== yfiF, Uncharacterized tRNA/rRNA methyltransferase YfiF in Escherichia coli ==

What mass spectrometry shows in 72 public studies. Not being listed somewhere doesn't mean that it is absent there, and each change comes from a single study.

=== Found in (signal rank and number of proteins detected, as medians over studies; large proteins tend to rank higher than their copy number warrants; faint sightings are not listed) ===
- cultured cells (Escherichia coli with Piromyces finnis) | rank 130 of 1600 (1 study)
- cultured cells (Escherichia coli with Escherichia phage hildybeyeler) | rank 370 of 2400 (1 study)
- biofilm | rank 380 of 2100 (2 studies, 270 to 490)
- adhered cells | rank 290 of 1000 (1 study)
- cultured cells (Escherichia coli with Escherichia virus T7) | rank 550 of 2700 (1 study)
- cultured cells | rank 510 of 1700 (59 studies, middle half 400 to 600)
- cultured cells (Escherichia coli with Eggerthella lenta) | rank 540 of 1300 (1 study)

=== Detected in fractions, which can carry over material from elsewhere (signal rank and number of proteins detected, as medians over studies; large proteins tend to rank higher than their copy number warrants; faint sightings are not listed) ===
- cultured cells, membrane vesicles, gradient fraction 2 | rank 84 of 760 (1 study)
- cultured cells, 20S particles | rank 110 of 1100 (1 study)
- cultured cells, OOPS interphase | rank 120 of 1100 (1 study)
- cultured cells, 30S ribosomal particles | rank 160 of 1000 (1 study)
- cultured cells, ribosomes | rank 150 of 660 (1 study)
- cultured cells, soluble high molecular weight fraction | rank 280 of 1800 (1 study)
- cultured cells, soluble fraction | rank 300 of 2100 (1 study)
- cultured cells, 40S particles | rank 250 of 1000 (1 study)
- cultured cells, membrane vesicles, gradient fraction 10 | rank 270 of 1100 (1 study)
- cultured cells, insoluble fraction | rank 340 of 1600 (2 studies, 220 to 450)
- cultured cells, membrane vesicles, gradient fraction 11 | rank 390 of 1900 (1 study)
- cultured cells, membrane vesicles | rank 380 of 1500 (1 study)
- cultured cells, membrane vesicles, gradient fraction 3 | rank 390 of 1600 (1 study)
- culture medium (Escherichia phage lambda with Escherichia coli) | rank 380 of 1500 (1 study)
- cultured cells, protein aggregates | rank 510 of 2400 (1 study)
- cultured cells, membrane vesicles, gradient fraction 8 | rank 530 of 2000 (1 study)

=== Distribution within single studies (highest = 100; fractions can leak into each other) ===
- fractions of cultured cells: membrane vesicles, gradient fraction 2 100, membrane vesicles, gradient fraction 3 38, membrane vesicles, gradient fraction 11 34, membrane vesicles, gradient fraction 10 31, down to membrane vesicles, gradient fraction 5 15

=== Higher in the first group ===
- periplasmic hGH production (Hbp signal peptide) vs empty vector, in Escherichia coli W3110 Δrha cells carrying a rhamnose-inducible expression vector, grown in LB: 1.7× (n=3)
- early stationary phase vs exponential phase, in OOPS interphase (protein-RNA adducts) from UV-cross-linked Escherichia coli K-12 DH5α cells grown in M9LB medium: 1.9× (n=3)

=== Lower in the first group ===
- L31 deletion vs wild type, in Escherichia coli K-12 MG1655 cells: 1.7× (n=3)
- RNase digestion vs no RNase, in OOPS interphase (protein-RNA adducts) from UV-cross-linked Escherichia coli cells: 1.9× (n=4)
- tusA deletion vs wild type, in Escherichia coli BW25113 cells grown anaerobically in LB with nitrate: 1.6× (n=3)
- mnmA deletion vs wild type, in Escherichia coli BW25113 cells grown anaerobically in LB with nitrate: 1.8× (n=3)

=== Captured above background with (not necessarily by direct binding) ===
- RpoC-3xFLAG pull-down vs no-FLAG control pull-down, in anti-FLAG pull-downs from formaldehyde-crosslinked Escherichia coli MG1655 cultures: 7× (n=3)
- Resc4 pull-down vs column without bait, in soluble lysate of Escherichia coli on Ni-NTA columns: 4.8× (n=2)

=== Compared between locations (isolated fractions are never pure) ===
- outer membrane vesicles vs parent whole bacteria, in Escherichia coli cultured cells: 11× higher (n=3)